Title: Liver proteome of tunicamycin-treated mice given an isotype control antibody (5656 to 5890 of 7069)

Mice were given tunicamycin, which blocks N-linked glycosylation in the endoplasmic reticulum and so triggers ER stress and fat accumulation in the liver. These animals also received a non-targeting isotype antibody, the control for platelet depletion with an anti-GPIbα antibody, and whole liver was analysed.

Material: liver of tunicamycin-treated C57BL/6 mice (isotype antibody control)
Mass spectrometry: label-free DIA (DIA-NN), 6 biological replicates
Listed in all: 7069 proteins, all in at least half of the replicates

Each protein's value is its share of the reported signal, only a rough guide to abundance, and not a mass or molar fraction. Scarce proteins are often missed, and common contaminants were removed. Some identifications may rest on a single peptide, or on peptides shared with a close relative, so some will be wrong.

gene	protein id	name	share (ppm)	detected in
Oas1a	P11928	2'-5'-oligoadenylate synthase 1A	7.4	6/6
Bgn	P28653	Biglycan	7.4	6/6
Gramd1c	Q8CI52	Protein Aster-C	7.4	6/6
Cnot8	Q9D8X5	CCR4-NOT transcription complex subunit 8	7.4	6/6
Gmnn	O88513	Geminin	7.4	5/6
Ncor1	Q60974	Nuclear receptor corepressor 1	7.4	6/6
Tymp	Q99N42	Thymidine phosphorylase	7.4	6/6
Inpp5k	Q8C5L6	Inositol polyphosphate 5-phosphatase K	7.4	6/6
Hycc1/Hycc2	Q6P9N1	Hyccin	7.4	6/6
Phc3	Q8CHP6	Polyhomeotic-like protein 3	7.4	5/6
Tmx4	Q8C0L0	Thioredoxin-related transmembrane protein 4	7.4	6/6
Mecp2	Q9Z2D6	Methyl-CpG-binding protein 2	7.4	6/6
Ntan1	Q64311	Protein N-terminal asparagine amidohydrolase	7.4	6/6
Btrc/Fbxw11	Q3ULA2	F-box/WD repeat-containing protein 1A	7.4	6/6
Smad3	Q8BUN5	Mothers against decapentaplegic homolog 3	7.4	6/6
Kptn	Q8VCX6	KICSTOR complex protein kaptin	7.4	6/6
Leng1	Q9DB98	Leukocyte receptor cluster member 1 homolog	7.4	5/6
Slc12a6/Slc12a4	Q924N4	Solute carrier family 12 member 6	7.4	6/6
Hnf1a	P22361	Hepatocyte nuclear factor 1-alpha	7.4	6/6
Thada	A8C756	tRNA (32-2'-O)-methyltransferase regulator THADA	7.4	6/6
Cdk13	Q69ZA1	Cyclin-dependent kinase 13	7.4	6/6
Alas2	P08680	5-aminolevulinate synthase, erythroid-specific, mitochondrial	7.4	6/6
Raf1	Q99N57	RAF proto-oncogene serine/threonine-protein kinase	7.4	6/6
Lcp2	Q60787	Lymphocyte cytosolic protein 2	7.4	5/6
Pmfbp1	Q9WVQ0	Polyamine-modulated factor 1-binding protein 1	7.4	5/6
Nkap	Q9D0F4	NF-kappa-B-activating protein	7.4	6/6
Ints8	Q80V86	Integrator complex subunit 8	7.4	6/6
Tsr3	Q5HZH2	18S rRNA aminocarboxypropyltransferase	7.4	6/6
Gimd1	E9PW74	GTPase IMAP family member GIMD1	7.4	6/6
Patj	Q63ZW7	InaD-like protein	7.3	6/6
Tmem167b	Q80X45	Protein kish-B	7.3	6/6
Dusp28	Q8BTR5	Dual specificity phosphatase 28	7.3	5/6
Ttc5	Q99LG4	Tetratricopeptide repeat protein 5	7.3	6/6
Wdr73	Q9CWR1	Integrator complex assembly factor WDR73	7.3	6/6
Heatr5a	Q5PRF0	HEAT repeat-containing protein 5A	7.3	6/6
Rnaseh2a	Q9CWY8	Ribonuclease H2 subunit A	7.3	5/6
P3h1	Q3V1T4	Prolyl 3-hydroxylase 1	7.3	6/6
Irf6	P97431	Interferon regulatory factor 6	7.3	6/6
Edc3	Q8K2D3	Enhancer of mRNA-decapping protein 3	7.3	6/6
Bag4	Q8CI61	BAG family molecular chaperone regulator 4	7.3	6/6
Rrp15	Q9CYX7	RRP15-like protein	7.3	6/6
Itga3	Q62470	Integrin alpha-3	7.3	6/6
Ctso	Q8BM88	Cathepsin O	7.3	6/6
Ints5	Q8CHT3	Integrator complex subunit 5	7.3	6/6
Ccdc86	Q9JJ89	Coiled-coil domain-containing protein 86	7.3	6/6
Trmt11	Q9CWH5	tRNA (guanine(10)-N(2))-methyltransferase TRMT11	7.3	6/6
Gtpbp6	Q3U6U5	Putative GTP-binding protein 6	7.3	6/6
Fbxl20	Q9CZV8	F-box/LRR-repeat protein 20	7.3	6/6
Gpn1	Q8VCE2	GPN-loop GTPase 1	7.3	6/6
P01723	P01723	Ig lambda-1 chain V region	7.3	4/6
Plcl2	Q8K394	Inactive phospholipase C-like protein 2	7.3	6/6
Gna14	P30677	Guanine nucleotide-binding protein subunit alpha-14	7.2	6/6
Suco	Q8C341	SUN domain-containing ossification factor	7.2	6/6
Ints6	Q6PCM2	Integrator complex subunit 6	7.2	6/6
Slc49a4	Q8BFQ6	Solute carrier family 49 member 4	7.2	6/6
Tsc2	Q61037	Tuberin	7.2	6/6
Usp40	Q8BWR4	Ubiquitin carboxyl-terminal hydrolase 40	7.2	6/6
Ston1	Q8CDJ8	Stonin-1	7.2	6/6
Dock5	B2RY04	Dedicator of cytokinesis protein 5	7.2	6/6
Tmem192	Q9CXT7	Transmembrane protein 192	7.2	6/6
Ifi205a	Q8CGE8	Interferon-activable protein 205-A	7.2	6/6
Nudt6	Q8CH40	Nucleoside diphosphate-linked moiety X motif 6	7.2	6/6
Snx30	Q8CE50	Sorting nexin-30	7.2	6/6
Lsm1	Q8VC85	U6 snRNA-associated Sm-like protein LSm1	7.2	6/6
Rab11fip1	Q9D620	Rab11 family-interacting protein 1	7.2	6/6
Tmem186	Q9CR76	Transmembrane protein 186	7.2	6/6
Ahr	P30561	Aryl hydrocarbon receptor	7.2	6/6
Pfn3	Q9DAD6	Profilin-3	7.2	6/6
Klhl22	Q99JN2	Kelch-like protein 22	7.2	6/6
Slc25a38	Q91XD8	Mitochondrial glycine transporter	7.2	6/6
Upp2	Q8CGR7	Uridine phosphorylase 2	7.2	5/6
Nol9	Q3TZX8	Polynucleotide 5'-hydroxyl-kinase NOL9	7.2	6/6
Uxt	Q9WTZ0	Protein UXT	7.1	6/6
Otud7b	B2RUR8	OTU domain-containing protein 7B	7.1	6/6
Mkln1	O89050	Muskelin	7.1	6/6
Lamc1	P02468	Laminin subunit gamma-1	7.1	6/6
Mob3a/Mob3b	Q8BSU7	MOB kinase activator 3A	7.1	5/6
Ppm1l	Q8BHN0	Protein phosphatase 1L	7.1	6/6
C1qa	P98086	Complement C1q subcomponent subunit A	7.1	6/6
Cacul1	Q8R0X2	CDK2-associated and cullin domain-containing protein 1	7.1	6/6
Tmem102	Q3UPR7	Transmembrane protein 102	7.1	6/6
Cyld	Q80TQ2	Ubiquitin carboxyl-terminal hydrolase CYLD	7.1	6/6
Hspa12a	Q8K0U4	Heat shock 70 kDa protein 12A	7.1	6/6
Ncf2	O70145	Neutrophil cytosol factor 2	7.1	6/6
Dysf	Q9ESD7	Dysferlin	7.1	6/6
Galnt7	Q80VA0	N-acetylgalactosaminyltransferase 7	7.1	5/6
Smpd4	Q6ZPR5	Sphingomyelin phosphodiesterase 4	7.1	6/6
Adgre5	Q9Z0M6	Adhesion G protein-coupled receptor E5	7.1	6/6
Pold1	P52431	DNA polymerase delta catalytic subunit	7.1	5/6
Ttpal	Q9D3D0	Alpha-tocopherol transfer protein-like	7.1	5/6
Nsd3	Q6P2L6	Histone-lysine N-methyltransferase NSD3	7.1	6/6
Rpap1	Q80TE0	RNA polymerase II-associated protein 1	7.1	6/6
Nfx1	B1AY10	Transcriptional repressor NF-X1	7.1	6/6
Vps8	Q0P5W1	Vacuolar protein sorting-associated protein 8 homolog	7.1	6/6
Chchd7	Q8K2Q5	Coiled-coil-helix-coiled-coil-helix domain-containing protein 7	7.1	6/6
F11	Q91Y47	Coagulation factor XI	7.1	6/6
Suds3	Q8BR65	Sin3 histone deacetylase corepressor complex component SDS3	7.1	6/6
Akap10	O88845	A-kinase anchor protein 10, mitochondrial	7.1	6/6
Med4	Q9CQA5	Mediator of RNA polymerase II transcription subunit 4	7	6/6
Cebpa	P53566	CCAAT/enhancer-binding protein alpha	7	6/6
Skap2	Q3UND0	Src kinase-associated phosphoprotein 2	7	6/6
Tpst2	O88856	Protein-tyrosine sulfotransferase 2	7	6/6
Anapc1	P53995	Anaphase-promoting complex subunit 1	7	6/6
P01786	P01786	Ig heavy chain V region MOPC 47A	7	6/6
Prkdc	P97313	DNA-dependent protein kinase catalytic subunit	7	6/6
Nop9	Q8BMC4	Nucleolar protein 9	7	6/6
Sdr42e1	Q9D665	Short-chain dehydrogenase/reductase family 42E member 1	7	6/6
Kat8	Q9D1P2	Histone acetyltransferase KAT8	7	5/6
Dgat2	Q9DCV3	Diacylglycerol O-acyltransferase 2	7	6/6
Lrsam1	Q80ZI6	E3 ubiquitin-protein ligase LRSAM1	7	6/6
Git1	Q68FF6	ARF GTPase-activating protein GIT1	7	4/6
Tdp2	Q9JJX7	Tyrosyl-DNA phosphodiesterase 2	7	6/6
Sipa1l1	Q8C0T5	Signal-induced proliferation-associated 1-like protein 1	7	6/6
Pcid2	Q8BFV2	PCI domain-containing protein 2	7	6/6
Elmo2	Q8BHL5	Engulfment and cell motility protein 2	7	6/6
Coq10b	Q3THF9	Coenzyme Q-binding protein COQ10 homolog B, mitochondrial	7	6/6
Sap130	Q8BIH0	Histone deacetylase complex subunit SAP130	7	5/6
Cir1	Q9DA19	Corepressor interacting with RBPJ 1	7	6/6
Tlr11	Q6R5P0	Toll-like receptor 11	7	6/6
Ngrn	Q99KS2	Neugrin	7	6/6
Rai1	Q61818	Retinoic acid-induced protein 1	7	3/6
Trim33	Q99PP7	E3 ubiquitin-protein ligase TRIM33	6.9	6/6
Spg11	Q3UHA3	Spatacsin	6.9	6/6
Trim47	Q8C0E3	E3 ubiquitin-protein ligase TRIM47	6.9	6/6
Yod1	Q8CB27	Ubiquitin thioesterase OTU1	6.9	6/6
Ring1/Rnf2	O35730	E3 ubiquitin-protein ligase RING1	6.9	6/6
Bod1l	E9Q6J5	Biorientation of chromosomes in cell division protein 1-like 1	6.9	6/6
Accs	A2AIG8	1-aminocyclopropane-1-carboxylate synthase-like protein 1	6.9	6/6
F13a1	Q8BH61	Coagulation factor XIII A chain	6.9	6/6
Krt7	Q9DCV7	Keratin, type II cytoskeletal 7	6.9	6/6
Gemin2	Q9CQQ4	Gem-associated protein 2	6.9	6/6
Antxr2	Q6DFX2	Anthrax toxin receptor 2	6.9	6/6
Sirt4	Q8R216	NAD-dependent protein lipoamidase sirtuin-4, mitochondrial	6.9	6/6
Rpusd4	Q9CWX4	Pseudouridylate synthase RPUSD4, mitochondrial	6.9	6/6
Adnp	Q9Z103	Activity-dependent neuroprotector homeobox protein	6.9	6/6
Tyk2	Q9R117	Non-receptor tyrosine-protein kinase TYK2	6.9	6/6
C2cd2l	Q80X80	Phospholipid transfer protein C2CD2L	6.9	6/6
Rbms2	Q8VC70	RNA-binding motif, single-stranded-interacting protein 2	6.9	6/6
Mtrr	Q8C1A3	Methionine synthase reductase	6.9	6/6
Mthfsd	Q3URQ7	Methenyltetrahydrofolate synthase domain-containing protein	6.9	6/6
Hmmr	Q00547	Hyaluronan mediated motility receptor	6.9	3/6
Ep300/Crebbp	B2RWS6	Histone acetyltransferase p300	6.9	6/6
Nol12	Q8BG17	Nucleolar protein 12	6.9	6/6
Sh3bp2	Q06649	SH3 domain-binding protein 2	6.9	6/6
Ankrd49	Q8VE42	Ankyrin repeat domain-containing protein 49	6.9	6/6
Tram2	Q924Z5	Translocating chain-associated membrane protein 2	6.9	4/6
Rnf2	Q9CQJ4	E3 ubiquitin-protein ligase RING2	6.9	6/6
Spats2	Q8K1N4	Spermatogenesis-associated serine-rich protein 2	6.9	6/6
Vps41	Q5KU39	Vacuolar protein sorting-associated protein 41 homolog	6.9	6/6
Dmxl2	Q8BPN8	DmX-like protein 2	6.9	5/6
Tent4b	Q68ED3	Terminal nucleotidyltransferase 4B	6.9	6/6
Tmem62	Q8BXJ9	Transmembrane protein 62	6.9	5/6
Tpst1	O70281	Protein-tyrosine sulfotransferase 1	6.9	5/6
Grtp1	Q9D3N8	Growth hormone-regulated TBC protein 1	6.9	5/6
Ppp1r14b	Q62084	Protein phosphatase 1 regulatory subunit 14B	6.8	5/6
Cttnbp2nl	Q99LJ0	CTTNBP2 N-terminal-like protein	6.8	6/6
Dmxl1	Q6PNC0	DmX-like protein 1	6.8	6/6
Atp6v0a2	P15920	V-type proton ATPase 116 kDa subunit a 2	6.8	4/6
Ccl9	P51670	C-C motif chemokine 9	6.8	6/6
Sema3c	Q62181	Semaphorin-3C	6.8	3/6
H2-Ab1	P14483	H-2 class II histocompatibility antigen, A beta chain	6.8	6/6
Zfand5	O88878	AN1-type zinc finger protein 5	6.8	6/6
Slc30a5	Q8R4H9	Proton-coupled zinc antiporter SLC30A5	6.8	6/6
St3gal3	P97325	CMP-N-acetylneuraminate-beta-1,4-galactoside alpha-2,3-sialyltransferase	6.8	6/6
Plscr3	Q9JIZ9	Phospholipid scramblase 3	6.8	6/6
Senp3	Q9EP97	Sentrin-specific protease 3	6.8	5/6
Pde3a	Q9Z0X4	cGMP-inhibited 3',5'-cyclic phosphodiesterase 3A	6.8	6/6
Tmem248	Q3TBN1	Transmembrane protein 248	6.8	6/6
Mtmr12	Q80TA6	Myotubularin-related protein 12	6.8	6/6
R3hdm4	Q4VBF2	R3H domain-containing protein 4	6.8	6/6
Cgnl1	Q6AW69	Cingulin-like protein 1	6.8	6/6
Sccpdh	Q8R127	Saccharopine dehydrogenase-like oxidoreductase	6.8	6/6
Rfesd	Q8K2P6	Rieske domain-containing protein	6.8	6/6
Abhd10	Q6PE15	Palmitoyl-protein thioesterase ABHD10, mitochondrial	6.8	6/6
Slc35d2	Q762D5	Nucleotide sugar transporter SLC35D2	6.8	6/6
Uqcc3	Q8K2T4	Ubiquinol-cytochrome-c reductase complex assembly factor 3	6.8	6/6
Dennd11	Q3UHG7	DENN domain-containing protein 11	6.8	5/6
Irak1	Q62406	Interleukin-1 receptor-associated kinase 1	6.8	6/6
B3GNT2	Q9Z222	N-acetyllactosaminide beta-1,3-N-acetylglucosaminyltransferase 2	6.8	6/6
Gbp1/Gbp2	Q01514	Guanylate-binding protein 1	6.8	6/6
Idua	P48441	Alpha-L-iduronidase	6.8	6/6
Pnpla7	A2AJ88	Patatin-like phospholipase domain-containing protein 7	6.8	6/6
Nnt	Q61941	NAD(P) transhydrogenase, mitochondrial	6.8	5/6
P01636	P01636	Ig kappa chain V-V region MOPC 149	6.8	6/6
Wdr20	Q9D5R2	WD repeat-containing protein 20	6.8	6/6
Ercc3	P49135	General transcription and DNA repair factor IIH helicase/translocase subunit XPB	6.8	6/6
Fyb1	O35601	FYN-binding protein 1	6.8	6/6
Mcm10	Q0VBD2	Protein MCM10 homolog	6.8	5/6
Tdrkh	Q80VL1	Tudor and KH domain-containing protein	6.8	6/6
Pla2g4a	P47713	Cytosolic phospholipase A2	6.8	4/6
Selenoh	Q3UQA7	Selenoprotein H	6.7	6/6
Ppcdc	Q8BZB2	Phosphopantothenoylcysteine decarboxylase	6.7	6/6
Ndst1	Q3UHN9	Bifunctional heparan sulfate N-deacetylase/N-sulfotransferase 1	6.7	6/6
Ehmt2	Q9Z148	Histone-lysine N-methyltransferase EHMT2	6.7	5/6
Setd2	E9Q5F9	Histone-lysine N-methyltransferase SETD2	6.7	5/6
Rgs10	Q9CQE5	Regulator of G-protein signaling 10	6.7	6/6
Dus2	Q9D7B1	tRNA-dihydrouridine(20) synthase [NAD(P)+]-like	6.7	6/6
Cacna2d1	O08532	Voltage-dependent calcium channel subunit alpha-2/delta-1	6.7	4/6
Fbxl8	Q8CIG9	F-box/LRR-repeat protein 8	6.7	6/6
Szt2	A2A9C3	KICSTOR complex protein SZT2	6.7	6/6
Nat8f7/Nat8f3	E0CYR6	N-acetyltransferase family 8 member 7	6.7	5/6
Med22	Q62276	Mediator of RNA polymerase II transcription subunit 22	6.7	6/6
Prxl2c	Q9D1A0	Peroxiredoxin-like 2C	6.7	6/6
Ints7	Q7TQK1	Integrator complex subunit 7	6.7	6/6
Mink1	Q9JM52	Misshapen-like kinase 1	6.7	6/6
Clcn7	O70496	H(+)/Cl(-) exchange transporter 7	6.7	6/6
Asap2	Q7SIG6	Arf-GAP with SH3 domain, ANK repeat and PH domain-containing protein 2	6.7	6/6
Tbc1d1	Q60949	TBC1 domain family member 1	6.7	4/6
Nup35	Q8R4R6	Nucleoporin NUP35	6.7	6/6
Dennd2d	Q91VV4	DENN domain-containing protein 2D	6.7	6/6
Dmap1	Q9JI44	DNA methyltransferase 1-associated protein 1	6.7	6/6
Plekhg3	Q4VAC9	Pleckstrin homology domain-containing family G member 3	6.7	6/6
Egln1	Q91YE3	Egl nine homolog 1	6.7	6/6
Clca3a1	Q9QX15	Calcium-activated chloride channel regulator 3A-1	6.7	4/6
Fam32a	Q9CR80	Protein FAM32A	6.7	5/6
Nsun6	Q7TS68	tRNA (cytosine(72)-C(5))-methyltransferase NSUN6	6.7	6/6
Golt1b	Q9CR60	Vesicle transport protein GOT1B	6.7	6/6
Cfap36	Q8C6E0	Cilia- and flagella-associated protein 36	6.7	6/6
Fbxo30	Q8BJL1	F-box only protein 30	6.7	6/6
Mical3	Q8CJ19	[F-actin]-monooxygenase MICAL3	6.6	6/6
Fig4	Q91WF7	Polyphosphoinositide phosphatase	6.6	6/6
Nde1	Q9CZA6	Nuclear distribution protein nudE homolog 1	6.6	6/6
Fcer1g	P20491	High affinity immunoglobulin epsilon receptor subunit gamma	6.6	6/6
Map3k20	Q9ESL4	Mitogen-activated protein kinase kinase kinase 20	6.6	5/6
Mcm6	P97311	DNA replication licensing factor MCM6	6.6	6/6
Ip6k1	Q6PD10	Inositol hexakisphosphate kinase 1	6.6	6/6
Setd1a	E9PYH6	Histone-lysine N-methyltransferase SETD1A	6.6	4/6
Prkce	P16054	Protein kinase C epsilon type	6.6	4/6
Pex10	B1AUE5	Peroxisome biogenesis factor 10	6.6	6/6
Trub1	Q8C0D0	Pseudouridylate synthase TRUB1	6.6	6/6
Ambra1	A2AH22	Activating molecule in BECN1-regulated autophagy protein 1	6.6	6/6
Trim3	Q9R1R2	Tripartite motif-containing protein 3	6.6	6/6
Sec61a2	Q9JLR1	Protein transport protein Sec61 subunit alpha isoform 2	6.6	5/6
Ube2b	P63147	Ubiquitin-conjugating enzyme E2 B	6.6	6/6
Rngtt	O55236	mRNA-capping enzyme	6.6	6/6